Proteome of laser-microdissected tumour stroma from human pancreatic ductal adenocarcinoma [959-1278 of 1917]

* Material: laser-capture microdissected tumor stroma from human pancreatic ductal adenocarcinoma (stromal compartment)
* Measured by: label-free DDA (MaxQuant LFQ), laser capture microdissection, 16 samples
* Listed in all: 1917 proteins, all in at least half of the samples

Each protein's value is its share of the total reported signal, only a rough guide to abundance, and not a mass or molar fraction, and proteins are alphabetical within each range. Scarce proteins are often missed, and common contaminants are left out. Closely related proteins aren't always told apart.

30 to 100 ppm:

| Gene name | Name |
| --- | --- |
| ABCE1 | ATP-binding cassette sub-family E member 1 |
| ABHD14B | Putative protein-lysine deacylase ABHD14B |
| ABI3BP | Target of Nesh-SH3 |
| ACADM | Medium-chain specific acyl-CoA dehydrogenase, mitochondrial |
| ACOT9 | Acyl-coenzyme A thioesterase 9, mitochondrial |
| ACP1 | Low molecular weight phosphotyrosine protein phosphatase |
| ACSL1 | Long-chain-fatty-acid--CoA ligase 1 |
| AHCYL1 | S-adenosylhomocysteine hydrolase-like protein 1 |
| AIMP1 | Aminoacyl tRNA synthase complex-interacting multifunctional protein 1 |
| AIP | AH receptor-interacting protein |
| AK2 | Adenylate kinase 2, mitochondrial |
| AKR7A2 | Aflatoxin B1 aldehyde reductase member 2 |
| ALDH7A1 | Alpha-aminoadipic semialdehyde dehydrogenase |
| ALYREF | THO complex subunit 4 |
| AP2A2 | AP-2 complex subunit alpha-2 |
| AP3D1 | AP-3 complex subunit delta-1 |
| ARG1 | Arginase-1 |
| ARL3 | ADP-ribosylation factor-like protein 3 |
| ARPC3 | Actin-related protein 2/3 complex subunit 3 |
| ARPC5L | Actin-related protein 2/3 complex subunit 5-like protein |
| ATP1B3 | Sodium/potassium-transporting ATPase subunit beta-3 |
| ATP5F1D | ATP synthase F(1) complex subunit delta, mitochondrial |
| ATP5MG | ATP synthase F(0) complex subunit g, mitochondrial |
| ATP5PB | ATP synthase peripheral stalk subunit b, mitochondrial |
| ATP6V1G1/ATP6V1G2 | V-type proton ATPase subunit G 1 |
| B2M | Beta-2-microglobulin |
| BANF1 | Barrier-to-autointegration factor |
| BLMH | Bleomycin hydrolase |
| BST1 | ADP-ribosyl cyclase/cyclic ADP-ribose hydrolase 2 |
| BZW1 | eIF5-mimic protein 2 |
| C1QTNF5 | Complement C1q tumor necrosis factor-related protein 5 |
| CACYBP | Calcyclin-binding protein |
| CAMK2D | Calcium/calmodulin-dependent protein kinase type II subunit delta |
| CAPRIN1 | Caprin-1 |
| CARS1 | Cysteine--tRNA ligase, cytoplasmic |
| CASK | Peripheral plasma membrane protein CASK |
| CAST | Calpastatin |
| CBR3 | Carbonyl reductase [NADPH] 3 |
| CD14 | Monocyte differentiation antigen CD14 |
| CD163 | Scavenger receptor cysteine-rich type 1 protein M130 |
| CD74 | HLA class II histocompatibility antigen gamma chain |
| CHCHD3 | MICOS complex subunit MIC19 |
| CHMP4B | Charged multivesicular body protein 4b |
| CILP | Cartilage intermediate layer protein 1 |
| CISD1 | CDGSH iron-sulfur domain-containing protein 1 |
| CKB | Creatine kinase B-type |
| CNP | 2',3'-cyclic-nucleotide 3'-phosphodiesterase |
| COL11A1 | Collagen alpha-1(XI) chain |
| COPS4 | COP9 signalosome complex subunit 4 |
| COX5B | Cytochrome c oxidase subunit 5B, mitochondrial |
| CPA3 | Mast cell carboxypeptidase A |
| CRK | Adapter molecule crk |
| CSDE1 | Cold shock domain-containing protein E1 |
| CTBP1 | C-terminal-binding protein 1 |
| CTSC | Dipeptidyl peptidase 1 |
| DDT/DDTL | D-dopachrome decarboxylase |
| DDX6 | Probable ATP-dependent RNA helicase DDX6 |
| DECR1 | 2,4-dienoyl-CoA reductase [(3E)-enoyl-CoA-producing], mitochondrial |
| DHX15 | ATP-dependent RNA helicase DHX15 |
| DNAJB11 | DnaJ homolog subfamily B member 11 |
| DNM1L | Dynamin-1-like protein |
| DNPEP | Aspartyl aminopeptidase |
| DPP7 | Dipeptidyl peptidase 2 |
| DPYD | Dihydropyrimidine dehydrogenase [NADP(+)] |
| DYNC1LI2 | Cytoplasmic dynein 1 light intermediate chain 2 |
| EFTUD2 | 116 kDa U5 small nuclear ribonucleoprotein component |
| EIF1/EIF1B | Eukaryotic translation initiation factor 1 |
| EIF3B | Eukaryotic translation initiation factor 3 subunit B |
| EIF3D | Eukaryotic translation initiation factor 3 subunit D |
| EIF3E | Eukaryotic translation initiation factor 3 subunit E |
| EIF3F | Eukaryotic translation initiation factor 3 subunit F |
| EIF4A3 | Eukaryotic initiation factor 4A-III |
| EIF5 | Eukaryotic translation initiation factor 5 |
| EIF6 | Eukaryotic translation initiation factor 6 |
| ELOB | Elongin-B |
| ELOC | Elongin-C |
| EMD | Emerin |
| EMILIN2 | EMILIN-2 |
| ENAH | Protein enabled homolog |
| EPS15L1 | Epidermal growth factor receptor substrate 15-like 1 |
| ERAP1 | Endoplasmic reticulum aminopeptidase 1 |
| ERGIC1 | Endoplasmic reticulum-Golgi intermediate compartment protein 1 |
| ETF1 | Eukaryotic peptide chain release factor subunit 1 |
| ETHE1 | Persulfide dioxygenase ETHE1, mitochondrial |
| FABP5/FABP5P3 | Fatty acid-binding protein 5 |
| FBL | rRNA 2'-O-methyltransferase fibrillarin |
| FDPS | Farnesyl pyrophosphate synthase |
| FKBP10 | Peptidyl-prolyl cis-trans isomerase FKBP10 |
| FKBP11 | Peptidyl-prolyl cis-trans isomerase FKBP11 |
| FLII | Protein flightless-1 homolog |
| FNDC1 | Fibronectin type III domain-containing protein 1 |
| FUBP1 | Far upstream element-binding protein 1 |
| FUS | RNA-binding protein FUS |
| FXR1 | RNA-binding protein FXR1 |
| GAA | Lysosomal alpha-glucosidase |
| GALE | UDP-glucose 4-epimerase |
| GALK1 | Galactokinase |
| GCA | Grancalcin |
| GFUS | GDP-L-fucose synthase |
| GLB1/GLB1L | Beta-galactosidase |
| GLG1 | Golgi apparatus protein 1 |
| GLIPR2 | Golgi-associated plant pathogenesis-related protein 1 |
| GLRX3 | Glutaredoxin-3 |
| GNA11 | Guanine nucleotide-binding protein subunit alpha-11 |
| GNAI3/GNAT1/GNAT2/… | Guanine nucleotide-binding protein G(i) subunit alpha-3 |
| GNG12 | Guanine nucleotide-binding protein G(I)/G(S)/G(O) subunit gamma-12 |
| GNPDA1 | Glucosamine-6-phosphate deaminase 1 |
| GOT1 | Aspartate aminotransferase, cytoplasmic |
| GRB2 | Growth factor receptor-bound protein 2 |
| GSS | Glutathione synthetase |
| GSTK1 | Glutathione S-transferase kappa 1 |
| GSTT1 | Glutathione S-transferase theta-1 |
| GYG1 | Glycogenin-1 |
| H6PD | GDH/6PGL endoplasmic bifunctional protein |
| HK3 | Hexokinase-3 |
| HNRNPA0 | Heterogeneous nuclear ribonucleoprotein A0 |
| HNRNPAB | Heterogeneous nuclear ribonucleoprotein A/B |
| HNRNPUL1 | Heterogeneous nuclear ribonucleoprotein U-like protein 1 |
| HPRT1 | Hypoxanthine-guanine phosphoribosyltransferase |
| HSD17B12 | Very-long-chain 3-oxoacyl-CoA reductase |
| HSPH1 | Heat shock protein 105 kDa |
| HTRA1 | Serine protease HTRA1 |
| HTRA3 | Serine protease HTRA3 |
| IGHV1-46 | Immunoglobulin heavy variable 1-46 |
| IPO5/RANBP6 | Importin-5 |
| IPO7 | Importin-7 |
| ISG15 | Ubiquitin-like protein ISG15 |
| IST1 | IST1 homolog |
| ITGA11 | Integrin alpha-11 |
| ITGB5 | Integrin beta-5 |
| KHDRBS1/KHDRBS2 | KH domain-containing, RNA-binding, signal transduction-associated protein 1 |
| LAMP2 | Lysosome-associated membrane glycoprotein 2 |
| LARS1 | Leucine--tRNA ligase, cytoplasmic |
| LGALS4 | Galectin-4 |
| LMOD1 | Leiomodin-1 |
| LOXL1 | Lysyl oxidase homolog 1 |
| MACF1 | Microtubule-actin cross-linking factor 1, isoforms 1/2/3/4/5 |
| MAP2K2 | Dual specificity mitogen-activated protein kinase kinase 2 |
| ME2 | NAD-dependent malic enzyme, mitochondrial |
| MMP9 | Matrix metalloproteinase-9 |
| MOB1A | MOB kinase activator 1A |
| MOGS | Mannosyl-oligosaccharide glucosidase |
| MTCH2 | Mitochondrial carrier homolog 2 |
| MXRA7 | Matrix-remodeling-associated protein 7 |
| MYO1B | Unconventional myosin-Ib |
| NDRG1 | Protein NDRG1 |
| NDUFA8 | NADH dehydrogenase [ubiquinone] 1 alpha subcomplex subunit 8 |
| NDUFS2 | NADH dehydrogenase [ubiquinone] iron-sulfur protein 2, mitochondrial |
| NDUFS3 | NADH dehydrogenase [ubiquinone] iron-sulfur protein 3, mitochondrial |
| NEDD8 | Ubiquitin-like protein NEDD8 |
| NES | Nestin |
| NIT1 | Deaminated glutathione amidase |
| NOMO2/NOMO3/NOMO1 | BOS complex subunit NOMO2 |
| NONO | Non-POU domain-containing octamer-binding protein |
| NOP56 | Nucleolar protein 56 |
| NUDC | Nuclear migration protein nudC |
| NUTF2 | Nuclear transport factor 2 |
| OAT | Ornithine aminotransferase, mitochondrial |
| OMD | Osteomodulin |
| ORM1 | Alpha-1-acid glycoprotein 1 |
| OXSR1 | Serine/threonine-protein kinase OSR1 |
| P0DOX3 | Immunoglobulin delta heavy chain |
| P4HA2 | Prolyl 4-hydroxylase subunit alpha-2 |
| PAPSS2 | Bifunctional 3'-phosphoadenosine 5'-phosphosulfate synthase 2 |
| PARP1 | Poly [ADP-ribose] polymerase 1 |
| PAWR | PRKC apoptosis WT1 regulator protein |
| PCBP2/PCBP3 | Poly(rC)-binding protein 2 |
| PCMT1 | Protein-L-isoaspartate(D-aspartate) O-methyltransferase |
| PCNA | Proliferating cell nuclear antigen |
| PCYOX1 | Prenylcysteine oxidase 1 |
| PDGFRB | Platelet-derived growth factor receptor beta |
| PDHA1 | Pyruvate dehydrogenase E1 component subunit alpha, somatic form, mitochondrial |
| PEPD | Xaa-Pro dipeptidase |
| PGLYRP2 | N-acetylmuramoyl-L-alanine amidase |
| PGM3 | Phosphoacetylglucosamine mutase |
| PGRMC2 | Membrane-associated progesterone receptor component 2 |
| PHLDB1 | Pleckstrin homology-like domain family B member 1 |
| PICALM | Phosphatidylinositol-binding clathrin assembly protein |
| PMM2/PMM1 | Phosphomannomutase 2 |
| PON1 | Serum paraoxonase/arylesterase 1 |
| POR | NADPH--cytochrome P450 reductase |
| PPA2 | Inorganic pyrophosphatase 2, mitochondrial |
| PPP2CA | Serine/threonine-protein phosphatase 2A catalytic subunit alpha isoform |
| PPP3CA | Protein phosphatase 3 catalytic subunit alpha |
| PREP | Prolyl endopeptidase |
| PRPF19 | Pre-mRNA-processing factor 19 |
| PRPF8 | Pre-mRNA-processing-splicing factor 8 |
| PRSS2 | Trypsin-2 |
| PSMA2 | Proteasome subunit alpha type-2 |
| PSMC1 | 26S proteasome regulatory subunit 4 |
| PSMC4 | 26S proteasome regulatory subunit 6B |
| PSMD12 | 26S proteasome non-ATPase regulatory subunit 12 |
| PSMD13 | 26S proteasome non-ATPase regulatory subunit 13 |
| PSMD14 | 26S proteasome non-ATPase regulatory subunit 14 |
| PSMD4/PIPSL | 26S proteasome non-ATPase regulatory subunit 4 |
| PSMD5 | 26S proteasome non-ATPase regulatory subunit 5 |
| PSMD6 | 26S proteasome non-ATPase regulatory subunit 6 |
| PTPN6 | Tyrosine-protein phosphatase non-receptor type 6 |
| PTPRC | Receptor-type tyrosine-protein phosphatase C |
| PURA | Transcriptional activator protein Pur-alpha |
| PXDN | Peroxidasin homolog |
| PYCARD | Apoptosis-associated speck-like protein containing a CARD |
| QSOX1 | Sulfhydryl oxidase 1 |
| RAB10 | Ras-related protein Rab-10 |
| RAB21 | Ras-related protein Rab-21 |
| RAB23 | Ras-related protein Rab-23 |
| RALY | RNA-binding protein Raly |
| RBBP4 | Histone-binding protein RBBP4 |
| RDX | Radixin |
| ROCK2 | Rho-associated protein kinase 2 |
| RPL15 | Large ribosomal subunit protein eL15 |
| RPL17 | Large ribosomal subunit protein uL22 |
| RPL18A | Large ribosomal subunit protein eL20 |
| RPL21 | Large ribosomal subunit protein eL21 |
| RPL23 | Large ribosomal subunit protein uL14 |
| RPL31 | Large ribosomal subunit protein eL31 |
| RPL8 | Large ribosomal subunit protein uL2 |
| RPLP1 | Large ribosomal subunit protein P1 |
| RPS10/RPS10P5 | Small ribosomal subunit protein eS10 |
| RPS21 | Small ribosomal subunit protein eS21 |
| RPS25 | Small ribosomal subunit protein eS25 |
| RPS26/RPS26P11 | Small ribosomal subunit protein eS26 |
| RPS7 | Small ribosomal subunit protein eS7 |
| RTRAF | RNA transcription, translation and transport factor protein |
| SBDS | Ribosome maturation protein SBDS |
| SCAMP2 | Secretory carrier-associated membrane protein 2 |
| SCFD1 | Sec1 family domain-containing protein 1 |
| SDC1 | Syndecan-1 |
| SDHB | Succinate dehydrogenase [ubiquinone] iron-sulfur subunit, mitochondrial |
| SEC11A | Signal peptidase complex catalytic subunit SEC11A |
| SERPINF2 | Alpha-2-antiplasmin |
| SFRP2 | Secreted frizzled-related protein 2 |
| SFXN1 | Sideroflexin-1 |
| SGCD | Delta-sarcoglycan |
| SH3BGRL | Adapter SH3BGRL |
| SH3GL1/SH3GL2 | Endophilin-A2 |
| SH3GLB1 | Endophilin-B1 |
| SHMT2 | Serine hydroxymethyltransferase, mitochondrial |
| SLC25A12 | Electrogenic aspartate/glutamate antiporter SLC25A12, mitochondrial |
| SLC25A13 | Electrogenic aspartate/glutamate antiporter SLC25A13, mitochondrial |
| SNRPD1 | Small nuclear ribonucleoprotein Sm D1 |
| SNTB2 | Beta-2-syntrophin |
| SNU13 | NHP2-like protein 1 |
| SNX12 | Sorting nexin-12 |
| SNX5 | Sorting nexin-5 |
| SNX9 | Sorting nexin-9 |
| SOD1 | Superoxide dismutase [Cu-Zn] |
| SORBS3 | Vinexin |
| SRM | Spermidine synthase |
| SRPRB | Signal recognition particle receptor subunit beta |
| SRSF2/SRSF8 | Serine/arginine-rich splicing factor 2 |
| SSBP1 | Single-stranded DNA-binding protein, mitochondrial |
| SSR1 | Translocon-associated protein subunit alpha |
| STT3B | Dolichyl-diphosphooligosaccharide--protein glycosyltransferase subunit STT3B |
| STX12 | Syntaxin-12 |
| SUCLA2 | Succinate--CoA ligase [ADP-forming] subunit beta, mitochondrial |
| SUN2 | SUN domain-containing protein 2 |
| SVIL | Supervillin |
| TBCA | Tubulin-specific chaperone A |
| TES | Testin |
| THBS4 | Thrombospondin-4 |
| TIMP3 | Metalloproteinase inhibitor 3 |
| TKFC | Triokinase/FMN cyclase |
| TM9SF3 | Transmembrane 9 superfamily member 3 |
| TMT1A | Thiol S-methyltransferase TMT1A |
| TNPO1 | Transportin-1 |
| TP53I3 | Quinone oxidoreductase PIG3 |
| TRIM25 | E3 ubiquitin/ISG15 ligase TRIM25 |
| TSN | Translin |
| TTLL12 | Tubulin--tyrosine ligase-like protein 12 |
| TUBA4A | Tubulin alpha-4A chain |
| TXLNA | Alpha-taxilin |
| TXNRD1 | Thioredoxin reductase 1, cytoplasmic |
| UACA | Uveal autoantigen with coiled-coil domains and ankyrin repeats |
| UBA6 | Ubiquitin-like modifier-activating enzyme 6 |
| UBE2I | SUMO-conjugating enzyme UBC9 |
| UBE2L3 | Ubiquitin-conjugating enzyme E2 L3 |
| UBE2M | NEDD8-conjugating enzyme Ubc12 |
| UFL1 | E3 UFM1-protein ligase 1 |
| UQCRB | Cytochrome b-c1 complex subunit 7 |
| VPS13C | Intermembrane lipid transfer protein VPS13C |
| VPS29 | Vacuolar protein sorting-associated protein 29 |
| VPS4B/FIGNL1 | Vacuolar protein sorting-associated protein 4B |
| VWF | von Willebrand factor |
| XPNPEP1 | Xaa-Pro aminopeptidase 1 |

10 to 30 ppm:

| Gene name | Name |
| --- | --- |
| ADSS2/ADSS1 | Adenylosuccinate synthetase isozyme 2 |
| AIFM1 | Apoptosis-inducing factor 1, mitochondrial |
| ALDH18A1 | Delta-1-pyrroline-5-carboxylate synthase |
| ATP5PF | ATP synthase peripheral stalk subunit F6, mitochondrial |
| BOLA2 | BolA-like protein 2 |
| BPNT1 | 3'(2'),5'-bisphosphate nucleotidase 1 |
| C4A | Complement C4-A |
| CBX3 | Chromobox protein homolog 3 |
| CD99 | CD99 antigen |
| COPZ1 | Coatomer subunit zeta-1 |
| DNAJC3 | DnaJ homolog subfamily C member 3 |
| EIF2AK2 | Interferon-induced, double-stranded RNA-activated protein kinase |
| ESYT2 | Extended synaptotagmin-2 |
| FKBP4 | Peptidyl-prolyl cis-trans isomerase FKBP4 |
| HSD17B11 | Estradiol 17-beta-dehydrogenase 11 |
| LAMP1 | Lysosome-associated membrane glycoprotein 1 |
| NAXE | NAD(P)H-hydrate epimerase |
| NUDT5 | ADP-sugar pyrophosphatase |
| PITPNA | Phosphatidylinositol transfer protein alpha isoform |
| PROS1 | Vitamin K-dependent protein S |
| RANGAP1 | Ran GTPase-activating protein 1 |
| RAP1GDS1 | Rap1 GTPase-GDP dissociation stimulator 1 |
| RPL19 | Large ribosomal subunit protein eL19 |
| RPL36 | Large ribosomal subunit protein eL36 |
| SF3A1 | Splicing factor 3A subunit 1 |
| SLC25A24 | Mitochondrial adenyl nucleotide antiporter SLC25A24 |
| SUGT1 | Protein SGT1 homolog |
| SULF1 | Extracellular sulfatase Sulf-1 |
| TARDBP | TAR DNA-binding protein 43 |
| TINAGL1 | Tubulointerstitial nephritis antigen-like |
| TST | Thiosulfate sulfurtransferase |
| U2AF2 | Splicing factor U2AF 65 kDa subunit |
| UBE2K | Ubiquitin-conjugating enzyme E2 K |
| UPF1 | Regulator of nonsense transcripts 1 |
| YKT6 | Synaptobrevin homolog YKT6 |